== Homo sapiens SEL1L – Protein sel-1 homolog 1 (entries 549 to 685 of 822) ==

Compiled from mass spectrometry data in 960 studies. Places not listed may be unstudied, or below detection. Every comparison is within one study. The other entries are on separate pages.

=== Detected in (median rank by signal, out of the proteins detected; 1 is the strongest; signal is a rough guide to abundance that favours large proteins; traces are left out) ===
• T cells [rank 3100 of 4800 (2 studies, 3000 to 3200)]
• left ventricle [rank 3500 of 6200 (3 studies, 3100 to 4100)]
• peripheral blood leukocytes [rank 2800 of 4100 (1 study)]
• Ewing sarcoma xenograft tumors (Homo sapiens with Mus musculus) [rank 3300 of 5600 (1 study)]
• interventricular septum [rank 3300 of 5400 (1 study)]
• dermal lymphatic endothelial cells [rank 3100 of 4600 (1 study)]
• double-positive cells [rank 3400 of 5800 (1 study)]
• mammary xenograft tumor (Homo sapiens with Mus musculus) [rank 4100 of 8100 (1 study)]
• MOLT-4 cells [rank 3600 of 6100 (1 study)]
• SK-N-SH cells (Homo sapiens with Severe acute respiratory syndrome coronavirus 2) [rank 3100 of 4600 (1 study)]
• Huh7 xenograft tumor (Homo sapiens with Mus musculus) [rank 3000 of 4400 (1 study)]
• HEK293T cells (Homo sapiens with Severe acute respiratory syndrome coronavirus 2) [rank 3300 of 5200 (1 study)]
• differentiated neural progenitor cells [rank 3600 of 5900 (1 study)]
• vertebra [rank 3600 of 5700 (1 study)]
• OPM-2 cells [rank 4300 of 8100 (1 study)]
• HT-29 cells [rank 4300 of 8300 (4 studies, 3900 to 4700)]
• NIH:OVCAR-3 cells [rank 3400 of 4900 (1 study)]
• iPSC-derived myoblasts [rank 3700 of 5700 (1 study)]
• anterior lens capsule [rank 3600 of 5500 (1 study)]
• pleura [rank 3700 of 5500 (1 study)]
• jejunal mucosa [rank 4000 of 6400 (1 study)]
• H460 cells [rank 4000 of 6500 (1 study)]
• leukemic stem/progenitor cells [rank 4400 of 7800 (1 study)]
• UM-UC-3 cells [rank 3600 of 5200 (1 study)]
• HEL cells [rank 3700 of 5500 (1 study)]
• SK-N-BE(2) cells (Homo sapiens with Human alphaherpesvirus 3) [rank 3700 of 5600 (1 study)]
• breast [rank 4100 of 6600 (2 studies, 4000 to 4200)]
• MelJuSo cells [rank 4100 of 6700 (1 study)]
• HEK293 Flp-In cells [rank 4800 of 8400 (1 study)]
• mobilized peripheral blood CD34+ cells [rank 4800 of 8300 (1 study)]
• QBI-293 cells [rank 4600 of 7000 (1 study)]
• MEL202 R625G-DEG cells [rank 4900 of 7900 (1 study)]
• RCC4 cells [rank 4400 of 6300 (1 study)]
• Flp-In T-REx 293 cells [rank 5500 of 8300 (1 study)]

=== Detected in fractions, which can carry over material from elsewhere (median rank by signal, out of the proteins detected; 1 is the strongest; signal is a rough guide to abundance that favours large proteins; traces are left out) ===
• HEK293T cells, REEP5-positive ER membrane vesicles [rank 150 of 3700 (1 study)]
• myeloma plasma cells, cell surface [rank 120 of 2000 (1 study)]
• plasma cells, cell surface [rank 180 of 3500 (1 study)]
• retinal pigment epithelium, mitochondria-enriched fraction [rank 230 of 4100 (1 study)]
• lung adenocarcinoma cell lines, membranes [rank 240 of 2200 (1 study)]
• Caco-2 cells, membranes [rank 260 of 2600 (1 study)]
• HepG2 cells, mitochondria [rank 210 of 1700 (1 study)]
• PNT2 cells, membranes [rank 290 of 3000 (1 study)]
• HEK293T cells, SEC61b-positive ER membrane vesicles [rank 250 of 1700 (1 study)]
• MOLM-13 cells, mitochondria [rank 290 of 2100 (1 study)]
• metastatic melanoma tissue, extracellular vesicles [rank 520 of 6000 (1 study)]
• myeloma cell lines, cell surface [rank 210 of 850 (1 study)]
• MRC-5 cells, membranes [rank 390 of 2800 (1 study)]
• SK-BR-3 cells, membranes [rank 380 of 2500 (1 study)]
• glomerulus, cellular fraction [rank 440 of 2300 (1 study)]
• PC-3 cells, membranes [rank 650 of 4600 (1 study)]
• SH-SY5Y cells, cell surface [rank 470 of 2300 (1 study)]
• MM.1S cells, cell surface [rank 550 of 2900 (1 study)]
• HCT116 cells, nucleus [rank 730 of 4700 (1 study)]
• NB-EBC1 cells, plasma membrane [rank 770 of 5000 (1 study)]
• AMO-1 cells, cell surface [rank 590 of 2600 (3 studies, 320 to 700)]
• HEK293T cells, microsomes [rank 960 of 6400 (1 study)]
• myoblasts, membranes [rank 670 of 3000 (1 study)]
• adipocytes, mitochondria [rank 550 of 2000 (1 study)]
• RPMI 8226 cells, cell surface [rank 660 of 2900 (2 studies, 450 to 880)]
• K562 cells, mitochondria [rank 700 of 3100 (1 study)]
• liver, microsomes [rank 790 of 3800 (1 study)]
• rhabdomyosarcoma cells, membranes [rank 870 of 4500 (1 study)]
• glioblastoma cells, mitochondria-associated membranes [rank 1200 of 7500 (1 study)]
• virions (Human betaherpesvirus 5 with Homo sapiens) [rank 760 of 2800 (1 study)]
• L363 cells, cell surface [rank 790 of 3000 (1 study)]
• fibroblasts, mitochondria-enriched membranes [rank 830 of 3100 (1 study)]
• fibroblasts, organelles [rank 1300 of 6700 (1 study)]
• foreskin fibroblasts, cytoplasm [rank 1300 of 5900 (1 study)]
• fibroblasts, organelles (Homo sapiens with Murine respirovirus) [rank 1400 of 6700 (1 study)]
• A549 cells, early endosomes (Homo sapiens with Influenza A virus) [rank 1500 of 7400 (1 study)]
• HCT116 cells, membranes [rank 1100 of 3800 (1 study)]
• neuroblastoma xenograft, plasma membrane [rank 1200 of 4300 (1 study)]
• SK-N-AS cells, plasma membrane [rank 1200 of 4400 (1 study)]
• engineered vascular tissue, ECM-enriched extract (guanidine) [rank 1800 of 7800 (1 study)]
• engineered vascular tissue, soluble extract [rank 1800 of 8100 (1 study)]
• A549 cells, late endosomes (Homo sapiens with Influenza A virus) [rank 1800 of 7200 (1 study)]
• fibroblasts, nucleus (Homo sapiens with Murine respirovirus) [rank 1800 of 6600 (1 study)]
• fibroblasts, nucleus [rank 1900 of 6600 (1 study)]

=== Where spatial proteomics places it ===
• endoplasmic reticulum [U2OS cells, Flp-In 293 cells, MRC-5 cells, fibroblasts, HFFF2 cells, liver, HEK293 cells, SGBS adipocytes, THP-1 cells, iNeurons, CFBE41o- cells, A549 cells]

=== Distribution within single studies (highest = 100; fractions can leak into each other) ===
• upper aerodigestive tract cancer cell lines 100, central nervous system cancer cell lines 77, breast cancer cell lines 77, liver cancer cell lines 76, down to kidney cancer cell lines 49
• T47D cells 100, HCC1419 cells 78, MCF7 cells 70, HCC38 cells 61, down to CAL-51 cells 40
• hepatocytes 100, hepatic stellate cells 43, Kupffer cells 33, liver sinusoidal endothelial cells 19
• foreskin fibroblasts 100, induced pluripotent stem cells 34, embryoid bodies 30
• RKO cells 100, induced pluripotent stem cells 63, HT-29 cells 35
• foreskin fibroblasts 100, embryoid bodies 51, embryonic stem cells 43
• foreskin fibroblasts 100, embryoid bodies 56, embryonic stem cells 46
• HL-60 cells 100, MM6 cells 53, MM1 cells 52, Mono-Mac-6 cells 52, down to HEL92.1.7 cells 20
• fractions of trophectoderm stem cells: nanovesicles 100, whole 33, extracellular vesicles 17
• SK-N-AS cells 100, Jurkat cells 62, CAL-33 cells 58, HEK293T cells 41
• pelvis 100, vertebra 51, skull 46
• RPE1 cells 100, U2OS cells 81, HCT116 cells 70, HEK293T cells 57
• HepG2 cells 100, PLC/PRF/5 cells 91, Hep3B cells 66, Huh7 cells 57, down to HLE cells 24
• AsPC-1 cells 100, Panc 10.05 cells 79, SW1990 cells 71, HPAC cells 51, down to MIA PaCa-2 cells 12
• HepG2 cells 100, A549 cells 66, MCF7 cells 44, GAMG cells 41, down to K562 cells 12
• HepG2 cells 100, PLC/PRF/5 cells 91, Hep3B cells 66, Huh7 cells 57, down to PH5CH-LTm cells 13
• NOMO-1 cells 100, MOLM-16 cells 83, K562 cells 44
• fractions of HEK293T cells: REEP5-positive ER membrane vesicles 100, microsomes 13, whole 5
• fractions of HEK293T cells: SEC61b-positive ER membrane vesicles 100, microsomes 19, whole 10
• fractions of MDA-MB-231 cells: motile vesicles 100, blebbisomes 52, large extracellular vesicles 52, small extracellular vesicles 2

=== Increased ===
• 6 Gy irradiation (48 h) vs untreated, in PBRM1 knockout cells, in human 1BR3-hTERT immortalized fibroblasts: 1.4-fold (n=2)
• dBET6-resistant vs parental, in human A1847 ovarian cancer cells: 2.3-fold (n=4)
• thalidomide-degrader-resistant vs parental, in human A1847 ovarian cancer cells: 2.5-fold (n=4)
• EBV infection (2 days) vs uninfected, in primary B cells isolated from human peripheral blood and cultured: 1.3-fold (n=3)
• EBV infection (4 days) vs uninfected, in primary B cells isolated from human peripheral blood and cultured: 1.3-fold (n=3)
• EBV infection (7 days) vs uninfected, in primary B cells isolated from human peripheral blood and cultured: 1.5-fold (n=3)
• EBV infection (14 days) vs uninfected, in primary B cells isolated from human peripheral blood and cultured: 1.9-fold (n=3)
• EBV infection (28 days) vs uninfected, in primary B cells isolated from human peripheral blood and cultured: 2.7-fold (n=3)
• adipogenic differentiation (14 days) vs undifferentiated, in human bone marrow-derived mesenchymal stromal cells expanded in culture: 2.5-fold (n=5)
• 96 h after BCR stimulation vs before stimulation, in primary chronic lymphocytic leukemia B cells from peripheral blood of patients, cultured ex vivo: 1.9-fold (n=6)
• 1% O2 vs 20% O2 for 7 days, in primary human coronary artery endothelial cells cultured for 7 days: 1.6-fold (n=5)
• cortical organoids (IDMA medium) vs undifferentiated iPSCs, in 10-week cortical organoids differentiated from human induced pluripotent stem cells vs human induced pluripotent stem cells (UCLiOO017-A-1 line): 2.2-fold (n=3)
• cortical organoids (BrainPhys medium) vs undifferentiated iPSCs, in 10-week cortical organoids differentiated from human induced pluripotent stem cells vs human induced pluripotent stem cells (UCLiOO017-A-1 line): 2.7-fold (n=3)
• Torin plus ATR inhibitor vs Torin alone, in cultured human cells (FamB set): 1.5-fold (n=4)
• STM METTL3 inhibitor vs DMSO, in cultured human cells: 1.4-fold (n=4)
• conversion into adipocyte-like cells vs non-converted fibroblasts, in normal human dermal fibroblasts cultured in vitro: 1.7-fold (n=6)
• 30 days of differentiation vs undifferentiated stem cells, in human neocortex-derived neuroepithelial stem cell cultures: 2.2-fold (n=3)
• 60 days of differentiation vs undifferentiated stem cells, in human neocortex-derived neuroepithelial stem cell cultures: 2.9-fold (n=3)
• 90 days of differentiation vs undifferentiated stem cells, in human neocortex-derived neuroepithelial stem cell cultures: 3.9-fold (n=3)
• 120 days of differentiation vs undifferentiated stem cells, in human neocortex-derived neuroepithelial stem cell cultures: 2.4-fold (n=2)
• Barrett's esophagus vs normal esophagus, in esophageal biopsies from humans: 2.1-fold (n=5)
• HSV-1 infection 36 h vs 0 h, in human gingival fibroblasts cultured in vitro: 1.5-fold (n=3)
• HSV-1 infection 72 h vs 0 h, in human gingival fibroblasts cultured in vitro: 1.6-fold (n=3)
• 5 µM FRB56 vs untreated, in patient-derived GNS166 glioma stem cells cultured as adherent neural stem cell cultures: 1.5-fold (n=4)
• auxin-induced UPF1 depletion (15 h) vs DMSO, in human HCT116 cells with auxin-inducible degron-tagged UPF1: 1.5-fold (n=5)
• auxin-induced UPF1 depletion (18 h) vs DMSO, in human HCT116 cells with auxin-inducible degron-tagged UPF1: 1.7-fold (n=5)
• auxin-induced UPF1 depletion (24 h) vs DMSO, in human HCT116 cells with auxin-inducible degron-tagged UPF1: 1.7-fold (n=4)
• E326K GCase overexpression vs empty vector, in human Flp-In T-REx HEK293 cells inducibly expressing V5-FLAG-tagged GCase or empty vector: 1.5-fold (n=2)
• MRPS31 knockout vs wild type, in human HEK293 cells: 1.6-fold (n=4)
• 14 days on 2D polystyrene vs day 0, in CD34-positive hematopoietic stem cells from mobilized peripheral blood of healthy donors, expanded in vitro: 1.6-fold (n=4)
• 14 days on 3D PDMS scaffolds vs day 0, in CD34-positive hematopoietic stem cells from mobilized peripheral blood of healthy donors, expanded in vitro: 1.7-fold (n=4)
• HCMV infection (72 h) vs mock, in wild-type cells, in human HFF-1 foreskin fibroblasts: 1.7-fold (n=4)
• HCMV infection (48 h) vs mock, in ZAP knockout cells, in human HFF-1 foreskin fibroblasts: 1.6-fold (n=4)
• HCMV infection (72 h) vs mock, in ZAP knockout cells, in human HFF-1 foreskin fibroblasts: 1.8-fold (n=4)
• Torin2 (24 h) vs DMSO, in human HMC3 microglial cells: 1.6-fold (n=3)
• RSL3 vs vehicle (DMSO), in human HT-1080 fibrosarcoma cells: 1.5-fold (n=3)
• Ngn2-induced neurons (18 days) vs hiPSCs, in human hiPSC-derived Ngn2-induced neurons vs human hiPSCs: 3.3-fold (n=2)
• day 2 vs day 0 of neuronal differentiation, in H9 human embryonic stem cells differentiating into induced neurons by NGN2 induction: 1.3-fold (n=2)